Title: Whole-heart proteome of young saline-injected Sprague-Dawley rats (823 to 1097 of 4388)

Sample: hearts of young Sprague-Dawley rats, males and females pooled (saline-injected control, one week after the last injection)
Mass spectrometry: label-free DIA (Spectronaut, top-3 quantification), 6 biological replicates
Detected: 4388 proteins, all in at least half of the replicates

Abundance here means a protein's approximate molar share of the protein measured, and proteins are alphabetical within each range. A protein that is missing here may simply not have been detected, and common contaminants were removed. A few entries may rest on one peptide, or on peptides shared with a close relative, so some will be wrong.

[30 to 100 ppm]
A0A0G2JY70; Abracl; Aco1 (Cytoplasmic aconitate hydratase); Actn3 (Actn3 protein); Actr2 (Actin-related protein 2); Acy1a (Aminoacylase-1A); Acyp1 (Acylphosphatase); Acyp2 (Acylphosphatase-2); Adk (Adenosine kinase); Afg3l2 (AFG3 like matrix AAA peptidase subunit 2); Afm (Afamin); Ahcy (Adenosylhomocysteinase); Ak4 (Adenylate kinase 4, mitochondrial); Akr1a1 (Aldo-keto reductase family 1 member A1); Alad (Delta-aminolevulinic acid dehydratase); Aldh1a1 (Aldehyde dehydrogenase 1A1); Ank3 (Ankyrin-3); Anxa4; Ap1b1 (AP complex subunit beta); Apobec2; Apoc1 (Apolipoprotein C-I); Apool (MICOS complex subunit); Arhgap1 (Rho GTPase activating protein 1); Arpc3 (Actin-related protein 2/3 complex subunit 3); Arpc5l (Actin-related protein 2/3 complex subunit 5-like protein); Asah1 (Acid ceramidase).
Aspn; Atad1 (Outer mitochondrial transmembrane helix translocase); B2m (Beta-2-microglobulin); Blvra (Biliverdin reductase A); Bzw2 (eIF5-mimic protein 1); C9 (Complement component C9); Cand1 (Cullin-associated NEDD8-dissociated protein 1); Cand2; Capg (Macrophage-capping protein); Capn2 (Calpain-2 catalytic subunit); Capns1 (Calpain, small subunit 1); Capza2 (F-actin-capping protein subunit alpha-2); Carhsp1 (Calcium-regulated heat stable protein 1); Ccdc141 (Coiled-coil domain-containing protein 141); Cct2 (T-complex protein 1 subunit beta); Cct4 (T-complex protein 1 subunit delta); Cct7 (T-complex protein 1 subunit eta); Cd59 (CD59 glycoprotein); Cd99 (Cd99 protein); Cdh11 (Cadherin 11); Cdh2 (Cadherin-2); Cdo1 (Cysteine dioxygenase type 1); Cfb (Complement factor B); Cfb; Cfd (Complement factor D); Cfh.
Chchd10 (Coiled-coil-helix-coiled-coil-helix domain containing 10); Clic1 (Chloride intracellular channel protein 1); Clybl (Citramalyl-CoA lyase, mitochondrial); Cndp2 (Cytosolic non-specific dipeptidase); Col14a1 (Collagen alpha-1(XIV) chain); Cops3 (COP9 signalosome complex subunit 3); Cox6a2 (Cytochrome c oxidase subunit); Cpn2 (Carboxypeptidase N subunit 2); Cpne3 (Copine 3); Crip1 (Cysteine-rich protein 1); Crk (Adapter molecule crk); Csrp1 (Cysteine and glycine-rich protein 1); Ctbp1 (C-terminal binding protein 1); Ctsb (Cathepsin B); Ctsc (Dipeptidyl peptidase 1); Cuta; Cyb5a (Cytochrome b5); Cyb5r3 (NADH-cytochrome b5 reductase 3); D2hgdh (D-2-hydroxyglutarate dehydrogenase, mitochondrial); Dctn2 (Dynactin subunit 2); Ddb1 (Damage-specific DNA binding protein 1); Ddx5 (Probable ATP-dependent RNA helicase DDX5); Dffa; Dglucy (D-glutamate cyclase, mitochondrial); Dnaja3 (DnaJ homolog subfamily A member 3, mitochondrial); Dnm2 (dynamin GTPase).
Dpp7 (Dipeptidyl peptidase 2); Dpysl4 (Dihydropyrimidinase-related protein 4); Dtna (Dystrobrevin); Dync1h1 (Cytoplasmic dynein 1 heavy chain 1); Dync1li1 (Dynein light intermediate chain); Eef1b2 (Elongation factor 1-beta); Eftud2 (116 kDa U5 small nuclear ribonucleoprotein component); Eif2s1 (Eukaryotic translation initiation factor 2 subunit 1); Eif4a1 (RNA helicase); Eif4h (Eukaryotic translation initiation factor 4H); Elob (Elongin-B); Elob; Elp2 (Elongator complex protein 2); Epdr1 (Mammalian ependymin-related protein 1); Ewsr1 (RNA-binding protein EWS); Fam162a (Protein FAM162A); Fermt2 (Fermitin family homolog 2 (Drosophila)); Flnb (Filamin B); Fn1 (Fibronectin); Fundc2 (FUN14 domain-containing protein 2); Gbe1 (1,4-alpha-glucan branching enzyme); Gfm1 (Elongation factor G, mitochondrial); Glrx3 (Glutaredoxin-3); Glrx5 (Glutaredoxin-related protein 5, mitochondrial); Gnb1 (Guanine nucleotide-binding protein G(I)/G(S)/G(T) subunit beta-1); Gpsm1 (G-protein-signaling modulator 1).
Gpx4 (Phospholipid hydroperoxide glutathione peroxidase); Gstm7 (Glutathione S-transferase); Gstt2 (Glutathione S-transferase theta-2); Hebp1 (Heme-binding protein 1); Hmgb2 (High mobility group protein B2); Hmgcl (Hydroxymethylglutaryl-CoA lyase, mitochondrial); Hp (Haptoglobin); Hsd17b8 ((3R)-3-hydroxyacyl-CoA dehydrogenase); Hspb3 (Heat shock protein beta-3); Htr1d (5-hydroxytryptamine receptor 1D); Iars2 (Isoleucine--tRNA ligase, mitochondrial); Impa2 (Inositol-1-monophosphatase); Ipo5 (Importin 5); Isca2 (Iron-sulfur cluster assembly 2); Itga7 (Integrin alpha-7); Itgb6 (Integrin beta-6); Itpa (Inosine triphosphate pyrophosphatase); Jph2 (Junctophilin-2); Khsrp (Far upstream element-binding protein 2); Kpnb1 (Importin subunit beta-1); Kyat3 (Kynurenine--oxoglutarate transaminase 3); Lama4 (Laminin subunit alpha-4); Lancl1 (Glutathione S-transferase LANCL1); Lars1 (Leucine--tRNA ligase, cytoplasmic); Lasp1 (LIM and SH3 domain protein 1); Lgals5 (Galectin-5).
Lmcd1 (LIM and cysteine-rich domains protein 1); Lmo7 (LIM domain 7); LOC100910336; LOC100911847; LOC102547604 (Large ribosomal subunit protein uL15); LOC103694865; Lsm2; Ltbp4 (Latent-transforming growth factor beta-binding protein 4); Mapk15 (Mitogen-activated protein kinase 15); Mbnl1 (Muscleblind-like splicing regulator 1); Mcpt1 (Mast cell protease 1); Mgll (Monoglyceride lipase); Mgst3 (Microsomal glutathione S-transferase 3); Mrpl12 (Large ribosomal subunit protein bL12m); Mrpl15 (Mitochondrial ribosomal protein L15); Mrps35 (Mitochondrial ribosomal protein S35); Mrps36; Mtfr1l (Mitochondrial fission regulator 1-like); Mvp (Major vault protein); Mybph; Myh10 (Myosin-10); Myl9 (Myosin light chain 9); Mylk (Myosin light chain kinase, smooth muscle); Naxe (NAD(P)H-hydrate epimerase); Ncl (Nucleolin); ND1.
ND4 (NADH-ubiquinone oxidoreductase chain 4); Ndufaf4 (NADH dehydrogenase [ubiquinone] 1 alpha subcomplex assembly factor 4); Ndufb1 (NADH dehydrogenase [ubiquinone] 1 beta subcomplex subunit 1); Nedd8 (Ubiquitin-like protein NEDD8); Nexn (Nexilin); Nherf2 (Na(+)/H(+) exchange regulatory cofactor NHE-RF); Nid2 (Nidogen-2); Nipsnap1 (Nipsnap homolog 1); Oat (Ornithine aminotransferase, mitochondrial); Ola1 (Obg-like ATPase 1); P20767 (Ig lambda-2 chain C region); Pccb; Pdlim3 (PDZ and LIM domain protein 3); Perm1 (PPARGC1 and ESRR induced regulator, muscle 1); Pf4 (Platelet factor 4); Pgd (6-phosphogluconate dehydrogenase, decarboxylating); Phf20l1 (PHD finger protein 20-like protein 1); Pklr (Pyruvate kinase PKLR); Pmpca; Pmpca (Alpha-MPP); Pnpo (Pyridoxine-5'-phosphate oxidase); Ppa1 (inorganic diphosphatase); Ppif (Peptidyl-prolyl cis-trans isomerase F, mitochondrial); Ppp1r7 (Protein phosphatase 1 regulatory subunit 7); Prdm16 (PR/SET domain 16); Prkcsh (Glucosidase 2 subunit beta).
Prps1l3 (Ribose-phosphate pyrophosphokinase 1); Psma1 (Proteasome subunit alpha type-1); Psmb2 (Proteasome subunit beta type-2); Psmb7 (Proteasome subunit beta type-7); Psmc3 (26S proteasome regulatory subunit 6A); Psmc4 (26S proteasome regulatory subunit 6B); Psmc5 (26S proteasome regulatory subunit 8); Psmc6 (26S proteasome regulatory subunit 10B); Psmd1 (26S proteasome non-ATPase regulatory subunit 1); Psmd11 (26S proteasome non-ATPase regulatory subunit 11); Q63030 (Rat alpha-smooth muscle actin mRNA); Q642A4 (UPF0598 protein C8orf82 homolog); Rab1a (small monomeric GTPase); Rab5a (Ras-related protein Rab-5A); Rad23a (UV excision repair protein RAD23); rCG_34378; RGD1563145; Rpl10a (Large ribosomal subunit protein uL1); Rpl14 (Large ribosomal subunit protein eL14); Rpl15 (Large ribosomal subunit protein eL15); Rpl17 (Large ribosomal subunit protein uL22); Rpl18; Rpl23 (Large ribosomal subunit protein uL14); Rpl27a (Large ribosomal subunit protein uL15); Rpl36; Rpl39.
Rpl4 (Large ribosomal subunit protein uL4); Rpl5 (Large ribosomal subunit protein uL18); Rpl7a (60S ribosomal protein L7a); Rpl7a; Rpl8l1 (Large ribosomal subunit protein uL2); Rplp1 (Large ribosomal subunit protein P1); Rps11 (Small ribosomal subunit protein uS17); Rps25; Rps27l3 (Ribosomal protein S27 like 3); Rps3a (Small ribosomal subunit protein eS1); Rsu1 (Ras suppressor protein 1); Rtcb (RNA-splicing ligase RtcB homolog); Rtn3 (Reticulon); Ryr3; S100a4 (Protein S100-A4); Sarnp (SAP domain-containing ribonucleoprotein); Sec31a (Protein transport protein Sec31A); Septin2 (Septin-2); Septin7 (Septin); Serpinh1; Sgcd (Sarcoglycan, delta); Sh3bgr (Sh3bgr protein); Sh3glb1 (Endophilin-B1); Skp1; Slc12a7 (Solute carrier family 12 member 7); Slc25a13 (Electrogenic aspartate/glutamate antiporter SLC25A13, mitochondrial).
Slc2a4 (Solute carrier family 2, facilitated glucose transporter member 4); Slmap (Sarcolemmal membrane-associated protein); Snu13 (NHP2-like protein 1); Sord (Sorbitol dehydrogenase); Speg (Striated muscle-specific serine/threonine-protein kinase); Spr (Sepiapterin reductase); Spryd4 (SPRY domain-containing protein 4); Srsf1 (Serine/arginine-rich splicing factor 1); Srsf2 (Serine/arginine-rich splicing factor 2); Srsf7 (Serine/arginine-rich splicing factor 7); St13 (Hsc70-interacting protein); Stip1; Stip1 (Stress-induced-phosphoprotein 1); Suox (Sulfite oxidase, mitochondrial); Tbca (Tubulin-specific chaperone A); Thbs1 (Thrombospondin-1); Thbs1; Timm44 (Mitochondrial import inner membrane translocase subunit TIM44); Timm50 (Mitochondrial import inner membrane translocase subunit TIM50); Tln2 (Talin 2); Tmpo; Tmpo (Lamina-associated polypeptide 2, isoform beta); Tnik (non-specific serine/threonine protein kinase); Tnr; Tpp1 (Tripeptidyl-peptidase 1); Tpp2 (Tripeptidyl-peptidase 2).
Tpt1 (Translationally-controlled tumor protein); Trim54 (Tripartite motif-containing protein 54); Txndc12 (Thioredoxin domain-containing protein 12); Txndc17 (Thioredoxin domain-containing protein 17); Txnrd1 (Thioredoxin reductase 1, cytoplasmic); Txnrd2 (Thioredoxin reductase 2, mitochondrial); Urod (Uroporphyrinogen decarboxylase); Usp14 (Ubiquitin carboxyl-terminal hydrolase); Usp8 (Ubiquitin carboxyl-terminal hydrolase 8); Vat1 (Synaptic vesicle membrane protein VAT-1 homolog); Vnn1 (Pantetheinase); Vps26a (Vacuolar protein sorting-associated protein 26A); Ybx1 (Y-box-binding protein 1); Ybx3 (Y box binding protein 3); Ywhab (14-3-3 protein beta/alpha).